== Gamma-crystallin N (Crygn) in Mus musculus [Q8VHL5] ==

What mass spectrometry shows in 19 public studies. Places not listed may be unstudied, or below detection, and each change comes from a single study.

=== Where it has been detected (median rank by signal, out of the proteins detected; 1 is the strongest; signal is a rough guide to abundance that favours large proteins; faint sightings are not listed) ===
lens; #22 of 3100 (2 studies, 16 to 29)
lens fiber cells; #49 of 2300 (1 study)
retina; #2500 of 5900 (2 studies, 1800 to 3200)
brain endothelial cells; #3100 of 7200 (1 study)
liver sinusoidal endothelial cells; #3300 of 6500 (1 study)
liver; #4000 of 7200 (9 studies, middle half 3600 to 4800)
forebrain; #5000 of 7600 (1 study)

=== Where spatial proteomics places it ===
cytoplasm; liver

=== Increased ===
whole lenses of postnatal day 1 C57BL/6J mice vs whole lenses of embryonic day 15.5 C57BL/6J mice; postnatal day 1 vs embryonic day 15.5, wild type: 1.9× (n=3)
livers of adult female mice after 24 h fasting; hepatocyte Tsc1 knockout with RagA GTP vs wild type: 1.7× (n=4)

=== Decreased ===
whole lenses of postnatal day 1 C57BL/6J mice; K6W-Ub transgenic vs wild type, at postnatal day 1: 1.6× (n=3)